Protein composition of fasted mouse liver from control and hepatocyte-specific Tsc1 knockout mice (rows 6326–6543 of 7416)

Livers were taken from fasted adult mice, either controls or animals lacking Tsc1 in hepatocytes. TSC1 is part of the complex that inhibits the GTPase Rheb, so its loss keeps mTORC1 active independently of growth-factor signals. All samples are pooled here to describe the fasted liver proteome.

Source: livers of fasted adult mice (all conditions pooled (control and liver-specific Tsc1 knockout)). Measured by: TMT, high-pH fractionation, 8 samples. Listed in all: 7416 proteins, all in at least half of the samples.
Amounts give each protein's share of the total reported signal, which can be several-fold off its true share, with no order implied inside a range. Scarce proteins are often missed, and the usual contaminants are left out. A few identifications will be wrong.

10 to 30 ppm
gene,protein id
2200002D01Rik,Q9D809
Acbd6,Q9D061
Adissp,Q9D1K7
Akap11,E9Q777
Aldh1a2,Q62148
Ap4m1,Q9JKC7
Aplp2,Q06335
Bag2,Q91YN9
Casc3,Q8K3W3
Ccnh,Q61458
Cd63,P41731
Cdh13,Q9WTR5
Cdk20,Q9JHU3
Chd1l,Q9CXF7
Col5a2,Q3U962
Coro2b,Q8BH44
Dcaf7,P61963
Ddx3y,Q62095
Dgkd,E9PUQ8
Ehmt1,Q5DW34
Extl3,Q9WVL6
Fbxw9,F8VPX2
Fgfr4,Q03142
Fzd8,Q61091
Gimd1,E9PW74
Glb1l,Q8VC60
Igkv8-19,A0A140T8M4
Itgb6,Q9Z0T9
Leprot,O89013
Lpcat1,Q3TFD2
Lurap1l,Q8K2P1
Mblac1,Q8BWY4
Meaf6,Q2VPQ9
Mettl5,Q8K1A0
Mettl9,Q9EPL4
Mga,A2AWL7
Mtpn,P62774
Myo10,F8VQB6
Obscn,A2AAJ9
Orm2,P07361
Pabir1,Q9DB52
Pag1,Q3U1F9
Phf14,Q9D4H9
Phf21a,Q6ZPK0
Pi16,Q9ET66
Plxna1,P70206
Pold2,O35654
Rhbg,Q8BUX5
RO60,O08848
Rtp4,Q9ER80
Slc30a5,Q8R4H9
Slc43a2,Q8CGA3
Ston1,Q8CDJ8
Stxbp5,Q8K400
Tcaf2,Q921K8
Tmem86b,Q497J1
Tsc1,Q9EP53
Ttc19,Q8CC21
Usp38,Q8BW70
Wipf3,P0C7L0
Wiz,O88286
Wwc2,Q6NXJ0
Zfp60,P16374

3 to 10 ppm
gene name,accession
Abca9,Q8K449
Adam9,Q61072
Aldh18a1,Q9Z110
Aoc3,O70423
Ap5b1,Q3TAP4
Aplf,Q9D842
Apobr,Q8VBT6
Atp7a,Q64430
Bmpr2,O35607
Brd7,O88665
Btk,P35991
Cand2,Q6ZQ73
Ccdc167,Q9D162
Ccdc28a,Q3UFK1
Cct6b,Q61390
Cdan1,Q8CC12
Cfap36,Q8C6E0
Chd2,E9PZM4
Chia,Q91XA9
Clec1b,Q9JL99
Cmss1,Q9CZT6
Cmtm4,Q8CJ61
Csf1r,P09581
Cttnbp2nl,Q99LJ0
Custos,Q3UY34
Cyp2u1,Q9CX98
Dapk3,O54784
Daxx,O35613
Dennd4b,Q3U1Y4
Depdc5,P61460
Dipk1a,Q9D6I7
Dnph1,Q80VJ3
Dock10,Q8BZN6
Dxo,O70348
Efcab3,Q80X60
Erc2,Q6PH08
Exd2,Q8VEG4
Ezh1/Ezh2,P70351
Fam3a,Q9D8T0
Glipr2,Q9CYL5
Gm14406,A2BFU6
Gng2,P63213
Gpihbp1,Q9D1N2
Gramd4,Q8CB44
Gtpbp8,Q9CY28
H2-Eb1,P18468
Hdac11,Q91WA3
Herc6,F2Z461
Ifrd2,Q9D8U0
Ighv1-62-2,A0A075B680
Igkv4-55,P04945
Igkv5-43,A0A0B4J1J2
Igkv7-33,P01657
Igkv9-124,A0A075B5K2
Isg20l2,Q3U1G5
Khnyn,Q80U38
Lama2,Q60675
Lmcd1,Q8VEE1
Lpar6,Q8BMC0
Lrch3,Q8BVU0
Lrrc58,Q3UGP9
Marchf6,Q6ZQ89
Mars2,Q499X9
Meak7,Q8K0P3
Mettl3,Q8C3P7
Mical1,Q8VDP3
Misp,Q9D279
Mmp8,O70138
Mon1b,Q8BMQ8
Mrpl32,Q9DCI9
Mt-Cyb,P00158
Mto1,Q923Z3
Narf,Q9CYQ7
Ncoa4,Q5U4H9
Ndel1,Q9ERR1
Neu3,Q9JMH7
Nf2,P46662
Nlrp6,Q91WS2
Npm3,Q9CPP0
Nrm,Q8VC65
Oasl2,Q9Z2F2
Ogfod2,Q9CQ04
Paxip1,Q6NZQ4
Pfn2,Q9JJV2
Phldb1,Q6PDH0
Pkp3,Q9QY23
Plcb4,Q91UZ1
Pogz,Q8BZH4
Ppcdc,Q8BZB2
Ppm1h/Ppm1j,Q3UYC0
Prelid3b,Q9CYY7
Prpf18,Q8BM39
Prtn3,Q61096
Psmg4,P0C7N9
Pyurf,Q9D1C3
R3hdm4,Q4VBF2
Rab2b,P59279
Raet1d,Q9JI58
Rasa4,Q6PFQ7
Rbm19,Q8R3C6
Rbms2,Q8VC70
Rfc4,Q99J62
Ring1,O35730
Rnf135,Q9CWS1
Rps6kc1,Q8BLK9
Rrp1b,Q91YK2
Rtn2,O70622
Scarf2,P59222
Sdhaf1,Q3U276
Sec22a,Q8BH47
Sesn3,Q9CYP7
Sh3bp5,Q9Z131
Slc25a33/Slc25a36,Q3TZX3
Slc25a37,Q920G8
Slc2a1,P17809
Smad1/Smad9/Smad5,P70340
Smarcd1,Q61466
Smc6,Q924W5
Snrpf,P62307
Snx10,Q9CWT3
Spon1,Q8VCC9
Sppl2a,Q9JJF9
Stard3nl,Q9DCI3
Sting1,Q3TBT3
Suds3,Q8BR65
Taf8,Q9EQH4
Tango6,Q8C3S2
Tbc1d9,Q3UYK3
Terf2ip,Q91VL8
Them6,Q80ZW2
Tifa,Q793I8
Tmem243,A0A0G2JEH3
Tmem245,B1AZA5
Tpd52l1,O54818
Trim65,Q8BFW4
Trip6,Q9Z1Y4
Trit1,Q80UN9
Trpm7,Q923J1
Ttc4,Q8R3H9
Ttc7b,E9Q6P5
Tubgcp6,G5E8P0
Txnl4b,Q8BUH1
Ube3b,Q9ES34
Ugt1a10,E9PXN7
Usb1,Q91W78
Usp46/Usp12,P62069
Vamp2,P63044
Vhl,P40338
Wdr45,Q91VM3
Ypel5,P62700
Zfp947,Q8BIQ6
Zkscan3,Q91VW9
Zmym2,Q9CU65
Znf655,Q9CZP3
Znrd2,P56873